## sfsA – Sugar fermentation stimulation protein homolog in Pseudomonas aeruginosa

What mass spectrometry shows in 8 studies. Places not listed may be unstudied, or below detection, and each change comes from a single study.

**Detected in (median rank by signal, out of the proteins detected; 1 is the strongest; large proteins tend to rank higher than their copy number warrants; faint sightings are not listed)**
pellicle biofilm; #1000 of 1800 (1 study)
cultured cells (Pseudomonas aeruginosa with Pseudomonas phage WCHPA-P1); #1600 of 3400 (1 study)
cultured cells (Pseudomonas aeruginosa with Pseudomonas phage phiKZ); #1500 of 2700 (1 study)
cultured cells; #2300 of 3800 (6 studies, 1400 to 2800)